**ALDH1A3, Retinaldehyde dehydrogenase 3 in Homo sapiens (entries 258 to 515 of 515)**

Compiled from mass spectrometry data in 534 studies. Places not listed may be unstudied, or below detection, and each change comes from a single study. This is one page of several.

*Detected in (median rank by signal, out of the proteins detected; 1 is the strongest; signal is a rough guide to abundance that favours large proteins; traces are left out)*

  right atrium — rank 2600 of 5300 (1 study)
  colorectal tumor — rank 3000 of 7000 (2 studies, 2400 to 3600)
  HUVEC-CS cells — rank 2700 of 5900 (1 study)
  A549 cells (Homo sapiens with Influenza A virus) — rank 3000 of 7100 (4 studies, 2300 to 4400)
  DU145 cells — rank 2900 of 6200 (2 studies, 2600 to 3200)
  blood outgrowth endothelial cells — rank 3400 of 8300 (1 study)
  pelvis — rank 2700 of 5400 (1 study)
  colorectal adenoma — rank 2900 of 6300 (2 studies, 1400 to 4500)
  pancreatic neuroendocrine neoplasm — rank 3100 of 7000 (1 study)
  DAOY cells — rank 2900 of 5900 (2 studies, 2200 to 3500)
  left atrium — rank 2700 of 5300 (1 study)
  MCF7 and T47D cells — rank 3200 of 7400 (1 study)
  TT cells — rank 3400 of 8100 (1 study)
  exocrine pancreas parenchyma — rank 2900 of 5900 (1 study)
  epidermis of skin equivalent — rank 2300 of 3700 (1 study)
  A549-ACE2 cells — rank 2900 of 5700 (1 study)
  brain microvascular endothelial cells — rank 2600 of 4500 (4 studies, 1400 to 3200)
  SCC-25 cells — rank 2200 of 3300 (1 study)
  A549-ACE2 cells (Homo sapiens with Severe acute respiratory syndrome-related coronavirus) — rank 3000 of 5700 (1 study)
  tumor — rank 3100 of 6200 (1 study)
  cultured adipocytes — rank 3100 of 6000 (1 study)
  adrenal gland — rank 3200 of 6300 (3 studies, 280 to 4900)
  olfactory mucosa — rank 2300 of 3300 (1 study)
  stratum corneum — rank 2400 of 3500 (1 study)
  H4 neuroglioma cells — rank 2400 of 3500 (1 study)
  intestinal epithelial cell monolayers — rank 3000 of 5500 (1 study)
  coronary artery smooth muscle cells — rank 2500 of 3800 (1 study)
  skull bone marrow — rank 2700 of 4300 (1 study)
  myotubes — rank 2800 of 4800 (1 study)
  SH-SY5Y cells — rank 3800 of 8400 (4 studies, 3200 to 6600)
  A549-ACE2 cells (Homo sapiens with Severe acute respiratory syndrome coronavirus 2) — rank 3100 of 5700 (1 study)
  endothelial colony forming cells — rank 3900 of 8300 (1 study)
  HEK293 cells — rank 3600 of 7200 (5 studies, 1400 to 5300)
  colorectal cancer organoids — rank 3400 of 6400 (1 study)
  ovarian tumor — rank 3900 of 8100 (2 studies, 3700 to 4100)
  colon mucosa — rank 3100 of 4900 (1 study)
  colon — rank 2900 of 4400 (3 studies, 180 to 3400)
  cardiac fibroblasts — rank 2800 of 3900 (1 study)
  iPSC-derived cardiomyocytes — rank 4600 of 11000 (1 study)
  umbilical vein endothelial cells — rank 3500 of 6200 (2 studies)
  cardiac endothelial cells — rank 4100 of 8400 (1 study)
  foreskin fibroblasts — rank 4200 of 9000 (1 study)
  anterior lens capsule — rank 3300 of 5500 (1 study)
  prefrontal cortex — rank 4200 of 8500 (1 study)
  pancreas — rank 3300 of 5500 (2 studies, 2200 to 4400)
  urinary bladder — rank 3100 of 4600 (1 study)
  HEK293T cells — rank 4000 of 7300 (3 studies, 1800 to 4500)
  tumor pericytes — rank 3500 of 5600 (1 study)
  A549 cells (Homo sapiens with Influenza B virus) — rank 3500 of 5300 (1 study)
  mesenchymal stem cells — rank 3800 of 6300 (3 studies, 180 to 5100)
  Ewing sarcoma xenograft tumors (Homo sapiens with Mus musculus) — rank 3600 of 5600 (1 study)
  HT-29 cells — rank 4600 of 9100 (3 studies, 720 to 5600)
  CaOV3 cells — rank 3500 of 5000 (1 study)
  synovial fibroblasts — rank 3800 of 6000 (1 study)
  Hep3B2.1-7 cells — rank 4000 of 6600 (1 study)
  kidney endothelial cells — rank 4600 of 8500 (1 study)
  HUVEC — rank 4000 of 6500 (3 studies, 330 to 4500)
  HT-1080 cells — rank 4600 of 8500 (2 studies, 4500 to 4700)
  MV4-11 cells — rank 4600 of 8400 (2 studies, 3000 to 6300)
  esophagus — rank 3900 of 5900 (2 studies, 3600 to 4200)
  1321N1 cells — rank 5400 of 11000 (1 study)
  kidney tubular epithelial cells — rank 5000 of 9200 (1 study)
  BLM cells — rank 4700 of 7700 (1 study)
  kidney — rank 4300 of 6400 (1 study)
  lung endothelial cells — rank 5000 of 8500 (1 study)
  COR-L24 cells — rank 5000 of 8500 (1 study)
  osteoblasts — rank 4700 of 7100 (1 study)
  LS180 cells — rank 5800 of 11000 (1 study)
  SK-MEL-2 cells — rank 4500 of 6600 (1 study)
  embryonic stem cells — rank 5600 of 9000 (1 study)
  trophectoderm-like cells — rank 5800 of 8600 (1 study)
  brain endothelial cells — rank 5900 of 8500 (1 study)
  D283 Med cells — rank 6500 of 9600 (1 study)

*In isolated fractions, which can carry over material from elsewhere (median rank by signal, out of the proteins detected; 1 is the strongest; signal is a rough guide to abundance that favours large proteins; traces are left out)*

  liver, RIPA-soluble fraction — rank 24 of 2200 (1 study)
  HPDE cells, culture medium — rank 54 of 2000 (1 study)
  pancreatic cancer cell lines, cell surface — rank 140 of 3600 (1 study)
  nasal epithelial cells, mucus — rank 180 of 4000 (1 study)
  seminal plasma, extracellular vesicles — rank 150 of 2200 (1 study)
  bronchial epithelial cells, mucus — rank 200 of 4000 (1 study)
  MIA PaCa-2 cells, cell surface — rank 130 of 1300 (1 study)
  pancreatic cancer cell lines, culture medium — rank 240 of 4100 (1 study)
  prostate cancer cells, culture medium — rank 270 of 3600 (2 studies, 160 to 380)
  16HBE14o- cells, microvesicles — rank 290 of 3800 (1 study)
  HCT116 cells, cytoplasm — rank 270 of 3000 (2 studies, 100 to 430)
  SUIT-2 cells, culture medium — rank 220 of 1900 (1 study)
  retinal pigment epithelium, mitochondria-enriched fraction — rank 340 of 4100 (1 study)
  MDA-MB-468 cells, culture medium — rank 260 of 2400 (1 study)
  DOK cells, migrasomes — rank 270 of 2300 (1 study)
  BxPC-3 cells, extracellular vesicles (Homo sapiens with Rattus norvegicus) — rank 180 of 960 (1 study)
  HaCaT cells, culture medium — rank 190 of 1100 (1 study)
  ARPE-19 cells, extracellular vesicles — rank 250 of 1700 (1 study)
  blood serum, depleted of abundant proteins — rank 190 of 980 (2 studies, 160 to 210)
  HNSCC cell lines, culture medium — rank 340 of 3000 (1 study)
  16HBE14o- cells, microvesicles (Homo sapiens with Mycobacteroides abscessus) — rank 420 of 4500 (1 study)
  MIA PaCa-2 cells, soluble fraction — rank 300 of 2000 (1 study)
  PC-3 cells, extracellular vesicles — rank 340 of 2300 (2 studies, 260 to 430)
  BxPC-3 cells, extracellular vesicles — rank 180 of 650 (1 study)
  SW480 cells, culture medium — rank 530 of 5100 (1 study)
  BxPC-3 cells, culture medium — rank 390 of 2600 (1 study)
  colorectal cancer cell lines, culture medium — rank 500 of 4100 (1 study)
  lung cancer cell lines, culture medium — rank 500 of 4100 (1 study)
  AsPC-1 cells, culture medium — rank 300 of 1300 (1 study)
  cancer-associated fibroblasts, culture medium — rank 520 of 4100 (1 study)
  SK-OV-3 cells, extracellular vesicles — rank 280 of 1200 (1 study)
  HBEC34-KT cells, culture medium — rank 310 of 1400 (1 study)
  HCT116 cells, nucleus — rank 550 of 3500 (1 study)
  A431 cells, culture medium — rank 320 of 1100 (1 study)
  pancreatic cancer cell lines, nucleus — rank 500 of 2800 (1 study)
  SiHa cells, cytoplasm — rank 450 of 2200 (1 study)
  MCF10A cells, extracellular vesicles — rank 460 of 2100 (1 study)
  HEK293F cells, cytoplasm — rank 760 of 5700 (1 study)
  urine, extracellular vesicles — rank 420 of 1700 (1 study)
  RT4 cells, amyloid fraction — rank 370 of 1300 (1 study)
  HCC4018 cells, culture medium — rank 400 of 1500 (1 study)
  PC-3 cells, membranes — rank 790 of 4600 (1 study)
  pancreatic ductal adenocarcinoma cells, secretome — rank 720 of 3100 (1 study)
  BEAS-2B cells, cytoplasm — rank 850 of 3800 (1 study)
  HUVEC, culture medium — rank 760 of 3100 (1 study)
  HCT116 cells, culture medium — rank 700 of 2500 (1 study)
  ascites, extracellular vesicles — rank 870 of 2900 (1 study)
  NCCIT cells, membranes — rank 990 of 3400 (1 study)
  LNCaP cells, extracellular vesicles — rank 1100 of 3800 (1 study)
  angular gyrus, sarkosyl-insoluble fraction — rank 1200 of 4000 (1 study)

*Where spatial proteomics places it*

  cytosol — NCI-H1568 cells, NCI-H1975 cells, HEK293 cells, SGBS preadipocytes, HaCaT cells, CFBE41o- cells, A549 cells

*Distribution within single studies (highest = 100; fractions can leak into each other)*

  pleura cancer cell lines 100, pancreas cancer cell lines 53, thyroid cancer cells 33, esophagus cancer cell lines 30, down to bone cancer cell lines 4
  HCC1954 cells 100, HCC1937 cells 45, HCC1187 cells 29, HCC1569 cells 16, down to MCF7 cells 9
  HCC38 cells 100, SUM149PT cells 66, BT-20 cells 63, HCC1143 cells 45, down to CAL-51 cells 12
  MDA-MB-468 cells 100, HCC1599 cells 86, HCC2157 cells 73, HCC1937 cells 60, down to MDA-MB-453 cells 24
  SCC61 cells 100, JSQ-3 cells 78, SQ20B cells 9
  embryoid bodies 100, foreskin fibroblasts 53, embryonic stem cells 25
  BT-20 cells 100, HCC1937 cells 95, MDA-MB-415 cells 9, T47D cells 1, down to MCF7 cells 1
  SK-MEL-1 cells 100, SH-4 cells 51, A375 cells 35, RPMI-7951 cells 7, down to SK-MEL-3 cells 1
  SU.86.86 cells 100, KYSE-270 cells 28, TT cells 5, COR-L24 cells 2
  Hs 766T cells 100, AsPC-1 cells 94, PL45 cells 89, MIA PaCa-2 cells 30
  MKN cells 100
  CAL-33 cells 100, HEK293T cells 24, Jurkat cells 12, SK-N-AS cells 11
  vertebra 100, pelvis 96, skull 40
  HCT116 cells 100, RPE1 cells 94, U2OS cells 4, HEK293T cells 4
  SNU-182 cells 100, HepG2 cells 80, HuH-6 cells 20, PLC/PRF/5 cells 17, down to HLE cells 2
  SK-MEL-147 cells 100, A431 cells 63, LPS141 cells 11, SK-MEL-2 cells 5, down to MCF7 cells 1
  AsPC-1 cells 100, HPAC cells 81, SW1990 cells 78, MIA PaCa-2 cells 25, down to Panc 10.05 cells 13
  GAMG cells 100, LNCaP cells 2, A549 cells 1, RKO cells 1, down to MCF7 cells 1
  SNU-182 cells 100, HepG2 cells 80, Huh-6 cells 20, PLC/PRF/5 cells 17, down to PH5CM-LTb1 cells 1
  NCI-H1437 cells culture medium 100, NCI-H1975 cells culture medium 37, NCI-H23 cells culture medium 18
  PANC-1 cells 100, PANC-1 and stellate cell co-culture 81
  JHOC-5 cells 100, ES-2 cells 22, IGROV1 cells 2, CaOV3 cells 2
  fractions of HEK293T cells: whole 100, SEC61b-positive ER membrane vesicles 37, microsomes 35

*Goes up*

  CR-1-31-B (10 nM, 36 h) vs DMSO — human A375 melanoma cells — 1.7× (n=4)
  term vs second trimester gestation — extracellular vesicles isolated from human amniotic fluid — 2.8× (n=6)
  osteogenic induction for 14 days vs growth medium (day 0), mock control cells — human ASC/TERT1 adipose-derived mesenchymal stem cells carrying an empty vector — 2.9× (n=3)
  SARS-CoV infection vs mock, both vehicle-treated — primary normal human bronchial epithelial cells (NHBE) grown in culture — 2.3× (n=6)
  SARS-CoV-2 infection vs mock, both vehicle-treated — primary normal human bronchial epithelial cells (NHBE) grown in culture — 2.9× (n=6)
  SARS-CoV-2 infection (24 h) vs mock — human Calu-3 cells — 3.2× (n=3)
  primary colorectal carcinoma vs normal adjacent mucosa — colon tissue of patients with metastatic colorectal cancer — 2.5× (n=4)
  inflamed Crohn's disease vs non-IBD control — colon mucosa from surgical resections of humans — 4.4× (n=8)
  colorectal adenocarcinoma vs matched benign colonic mucosa — colorectal adenocarcinoma tissue of colorectal cancer patients vs colonic mucosa of colorectal cancer patients — 6× (n=15)
  STM METTL3 inhibitor vs DMSO — cultured human cells — 1.7× (n=4)
  LIN28B siRNA vs non-targeting control siRNA — human Daoy medulloblastoma cells — 1.6× (n=3)
  embryoid body differentiation vs undifferentiated stem cells — embryoid bodies differentiated from human H9 embryonic stem cells vs human H9 embryonic stem cells — 3.8× (n=3)
  embryoid body differentiation vs undifferentiated stem cells — embryoid bodies differentiated from human HS980 embryonic stem cells vs human HS980 embryonic stem cells — 1.4× (n=3)
  Melissa officinalis extract (375 µg/ml, 48 h) vs vehicle control — human HCT116 colorectal carcinoma cells — 1.5× (n=3)
  BRG1 knockout after 8 months vs early time point — human HCT116 colorectal cancer cells — 2.2× (n=2)
  PHD2 and GSTP1 double knockout vs control — human HT29 colorectal cancer cells — 1.5× (n=3)
  25 µM mitragynine (24 h) vs DMSO vehicle — human HT-29 colorectal adenocarcinoma cells — 1.9× (n=5)
  50 µM mitragynine (24 h) vs DMSO vehicle — human HT-29 colorectal adenocarcinoma cells — 2× (n=5)
  10 µM DUBTAC A1 (48 h) vs DMSO — human Huh7 cells — 1.8× (n=3)
  hydrogen peroxide (2 h, lysed 24 h later) vs untreated — proliferative early-passage human IMR90 lung fibroblasts — 1.5× (n=3)
  apical-out suspension culture vs Matrigel culture, both in differentiation medium for 6 days — human jejunal enteroids derived from adult stem cells — 2.8× (n=4)
  chronic BRAF-inhibitor resistant vs parental, both DMSO-treated — human K029A melanoma cells — 14× (n=3)
  10 nM R1881 vs ethanol vehicle — human LNCaP cells grown in charcoal-stripped serum medium — 5.1× (n=3)
  lung tumor vs normal tumor-adjacent tissue — lung tissue of non-small cell lung cancer patients — 1.8× (n=25)
  transformed M1B26 cells vs MCF10A cells — FACS-sorted green-labelled human M1B26 cells (transformed MCF10A derivative) vs FACS-sorted red-labelled human MCF10A breast epithelial cells — 3.3× (n=5)
  co-culture with MDA-MB-231 cells (24 h, Transwell) vs culture alone — human MCF7 breast cancer cells — 2× (n=3)
  fulvestrant (15 days) vs untreated — human MCF7 breast cancer cells — quantified only in fulvestrant (n=3)
  RMC-7977 (168 h) vs DMSO — human PANC-1 pancreatic cancer cells — 3.7× (n=3)
  PC3 prostate cancer cells vs benign RWPE-1 cells, both in MEM — human PC3 prostate cancer cells vs human RWPE-1 benign prostate epithelial cells — 3.5× (n=3)
  palbociclib 6 days vs 2 days — human RPE1 cells arrested in G1 with palbociclib — 1.3× (n=3)
  10 µM TBBPA vs DMSO (8 days) — in vitro differentiated human SGBS adipocytes — 2.7× (n=4)
  10 µM TCBPA vs DMSO (8 days) — in vitro differentiated human SGBS adipocytes — 3× (n=4)
  differentiated vs undifferentiated, wild type — human SH-SY5Y neuroblastoma cells — 2.4× (n=3)
  FT671 vs DMSO, undifferentiated — human SH-SY5Y neuroblastoma cells — 3.5× (n=3)
  500 nM decitabine vs untreated — human SKOV3-IP1 ovarian cancer cells — 2.3× (n=3)
  leiomyosarcoma vs undifferentiated pleomorphic sarcoma — formalin-fixed paraffin-embedded soft tissue sarcoma tumours from patients — 1.7× (n=10)
  c-Myc overexpression vs immortalized TS cells — human TIG-3 diploid fibroblasts — 12× (n=4)
  1 nM R1881 for 28 h vs DMSO — human VCaP prostate cancer cells after 2 days in hormone-deprived medium — 2.4× (n=3)
  miR-141 overexpression vs scrambled control — human WPMY-1 prostate stromal cells — 2.4× (n=3)

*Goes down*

  22Rv1 prostate cancer cells vs benign RWPE-1 cells, both in MEM — human 22Rv1 prostate cancer cells vs human RWPE-1 benign prostate epithelial cells — 11× (n=3)
  thalidomide-degrader-resistant vs parental — human A1847 ovarian cancer cells — 2.6× (n=4)
  auranofin vs untreated control — human A375 melanoma cells — 1.8× (n=3)
  PRDX6 knockdown vs control siRNA — human A549 lung carcinoma cells — quantified only in Control (n=3)
  COVID-19 patients vs healthy controls — high-abundance-protein-depleted serum from adult humans — 1.7× (n=7)
  PCM554 vs control — human colon cancer epithelial cells in culture — 1.8× (n=3)
  microsatellite stable colorectal cancer vs healthy colon — newly synthesized secreted proteins in culture medium of patient-derived colon organoids — 23× (n=3)
  1% O2 vs 20% O2 for 7 days — primary human coronary artery endothelial cells cultured for 7 days — 1.6× (n=5)
  covalent PIN1 inhibitor CL41 vs DMSO — cultured human cells — 1.3× (n=2)
  covalent PIN1 inhibitor CL71 vs DMSO — cultured human cells — 1.4× (n=2)
  FBL knockdown vs scrambled control, 48 h — cultured human cells — 1.3× (n=3)
  FBL knockdown vs scrambled control, 96 h — cultured human cells — 1.6× (n=3)
  conversion into adipocyte-like cells vs non-converted fibroblasts — normal human dermal fibroblasts cultured in vitro — 2.6× (n=6)
  gefitinib-resistant HCC827/GR vs parental HCC827 — human HCC827 lung adenocarcinoma cells — 1.8× (n=3)
  CSC-enriched spheroids in serum-free 3D culture vs adherent parental cells in serum-containing medium — human HCT116 colorectal cancer cells — 28× (n=3)
  COX6B1 knockout vs wild type — human HEK293 cells — 1.5× (n=3)
  RSL3 vs vehicle (DMSO) — human HT-1080 fibrosarcoma cells — 1.6× (n=3)
  replicative senescent vs proliferative cells — human IMR90 lung fibroblasts — quantified only in Proliferative (n=4)
  replicative senescence vs proliferative — human IMR90 lung fibroblasts — quantified only in Proliferative (n=4)
  replicative senescence vs proliferative, both treated with 8 uM Bortezomib for 4 h — human IMR90 lung fibroblasts — quantified only in Prolif. + Bortezomib (n=4)
  iPSC 201B7 vs parental dermal fibroblasts — human induced pluripotent stem cells 201B7 vs human dermal fibroblasts HDF1388 in culture — quantified only in Fibroblasts (n=3)
  gemcitabine plus cisplatin-resistant derivative vs parental line — human KU1919 bladder cancer cells — 4.3× (n=3)
  alcohol-related cirrhosis vs healthy liver — RIPA-soluble protein fraction of human liver tissue — quantified only in Healthy (n=11)
  LNCaP prostate cancer cells vs benign RWPE-1 cells, both in MEM — human LNCaP prostate cancer cells vs human RWPE-1 benign prostate epithelial cells — 9.3× (n=3)
  compound T (48 h) vs DMSO — human LNCaP cells — 1.5× (n=3)
  TGF-β1 (10 days) vs untreated — human MCF10A cells — 2.1× (n=2)
  STARD7 shRNA knockdown vs control shRNA — human MCF7 breast cancer cells — 2× (n=3)
  IGF1 supplementation vs none, day 3 of differentiation — primary human myotubes differentiated in culture from skeletal muscle myoblasts in serum-free medium — 1.7× (n=4)
  IGF1 supplementation vs none, day 5 of differentiation — primary human myotubes differentiated in culture from skeletal muscle myoblasts in serum-free medium — 2.7× (n=4)
  IGF1 supplementation vs none, day 7 of differentiation — primary human myotubes differentiated in culture from skeletal muscle myoblasts in serum-free medium — 2.2× (n=4)
  IGF1 supplementation vs none, day 8 of differentiation — primary human myotubes differentiated in culture from skeletal muscle myoblasts in serum-free medium — 1.8× (n=4)
  day 10 vs day 1 of differentiation, with IGF1 — primary human myotubes differentiated in culture from skeletal muscle myoblasts in serum-free medium — 2.3× (n=4)
  5 uM brequinar (24 h) vs DMSO — human PaTu-8902 pancreatic cancer cells — 1.4× (n=3)
  10 µM KBU2046 (72 h) vs DMSO vehicle — human PC3 prostate cancer cells — 1.9× (n=3)
  late-stage vs early-stage model — bioprinted 3D vascularized placenta barrier tissue models made from primary human trophoblasts and stroma cells — 2.4× (n=3)
  48 h after enzymatic dissociation vs undissociated monolayer — human induced pluripotent stem cell-derived retinal pigment epithelium monolayers — 1.7× (n=3)
  KSFM vs MEM culture medium in RWPE-1 cells — human RWPE-1 benign prostate epithelial cells — 2.7× (n=3)
  differentiation for 10 days vs undifferentiated, wild type — human SH-SY5Y neuroblastoma cells — quantified only in WT undifferentiated (n=3)
  SW620 vs SW480 cells — human SW620 colorectal adenocarcinoma cells vs human SW480 colorectal adenocarcinoma cells — 3.8× (n=3)
  1 µM L41 (72 h) vs untreated — human U251 glioblastoma cells — 1.7× (n=3)
  10 µM L41 (72 h) vs untreated — human U251 glioblastoma cells — 2.3× (n=3)

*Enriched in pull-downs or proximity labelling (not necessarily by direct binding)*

  CLN3-HA pull-down under starvation vs control pull-down — anti-HA immunoprecipitates from human ARPE19 cells with doxycycline-inducible CLN3-HA — 2.1× (n=3)
  STA-181 probe vs DMSO — avidin pull-downs of clicked proteomes from human BT-20 breast cancer cells — quantified only in BT-20 probe (n=4)
  cetuximab (EGFR) pull-down vs mouse IgG, CL68 cells — immunoprecipitates from human CL68 lung adenocarcinoma cells (EGFR Del19/T790M) — 21× (n=3)
  E273T envelope pull-down vs control pull-down — anti-FLAG pull-downs from human HaCaT keratinocytes expressing FLAG-tagged dengue virus envelope protein — 5.8× (n=3)
  HUWE1 pull-down vs IgG control, parental cells — immunoprecipitates from parental human HCT116 cells — quantified only in Parental HUWE1 IP (n=3)
  HUWE1 pull-down vs IgG control, HUWE1-WT cells — immunoprecipitates from human HCT116 cells with the wild-type HUWE1 cysteine re-introduced at the endogenous locus — quantified only in WT HUWE1 IP (n=3)
  anti-p62 immunoprecipitation vs IgG control, tetrasomy 5 cells with DMSO — immunoprecipitates from human HCT116 colon carcinoma cells — quantified only in 5/4 p62 DMSO (n=4)
  alkyne probe ABP816 pull-down vs DMSO — streptavidin pull-downs of probe-labelled HEK293 cell lysate — quantified only in Probe ABP816 (n=3)
  STA-181 probe vs DMSO — avidin pull-downs of clicked proteomes from human MDA-MB-468 breast cancer cells — 17× (n=4)
  673A-Ald probe pull-down vs DMSO no-probe control — streptavidin pull-downs from human cells with doxycycline-induced NRAS Q61R expression after 14 days of senescence induction — 5.2× (n=4)
  673A-MA probe pull-down vs DMSO no-probe control — streptavidin pull-downs from human cells with doxycycline-induced NRAS Q61R expression after 14 days of senescence induction — 10× (n=4)
  surface-biotinylated capture vs control capture, normoxia — streptavidin pull-downs from human U87MG glioma cells — 3.7× (n=3)
  endocytosed biotinylated capture vs control capture, normoxia — streptavidin pull-downs from human U87MG glioma cells — 5.5× (n=3)
  endocytosed biotinylated capture vs control capture, hypoxia — streptavidin pull-downs from human U87MG glioma cells — 5.1× (n=3)

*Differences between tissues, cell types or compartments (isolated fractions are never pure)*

  primary adipocytes vs stromal vascular fraction — Homo sapiens — 2.3× higher (n=7)
  blood outgrowth endothelial cells vs umbilical vein endothelial cells, both untreated — Homo sapiens — 9.5× higher (n=3)
  cultured fibroblasts vs cultured keratinocytes — Homo sapiens — 23× lower (n=5)
  foreskin fibroblasts vs H9 embryonic stem cells — Homo sapiens — 2× higher (n=3)
  foreskin fibroblasts vs HS980 embryonic stem cells — Homo sapiens — 1.7× higher (n=3)
  immortalized HCMEC/D3 cells vs primary HBMVEC — Homo sapiens — 11× lower (n=3)
  HCT116 vs HCT15 cells, both with BSA vehicle — Homo sapiens — 6.1× higher (n=6)
  microsomes vs cell lysate — human HEK293T cells expressing cleavable epitope-tagged SEC61b — 2.8× lower (n=3)
  hepatic stellate cells vs hepatocytes — Homo sapiens — quantified only in Stellate cells (n=3)
  HepG2 cells vs PH5CH hepatocytes — Homo sapiens — 13× higher (n=3)
  stroma vs tumor epithelium — Homo sapiens — 2.1× higher (n=15)
  PC3 vs 22RV1 cells, both vehicle controls in full medium — Homo sapiens — 11× higher (n=2)
  skull vs pelvis — Homo sapiens — 2.2× lower (n=15)
  skull vs vertebra — Homo sapiens — 2.5× lower (n=15)
  small extracellular vesicles vs cell lysate — human SW480 colorectal cancer cells — 9.3× higher (n=3)
  large extracellular vesicles vs cell lysate — human SW480 colorectal cancer cells — 18× higher (n=3)
  small membrane-bound remnants vs cell lysate — human SW480 colorectal cancer cells — 26× higher (n=3)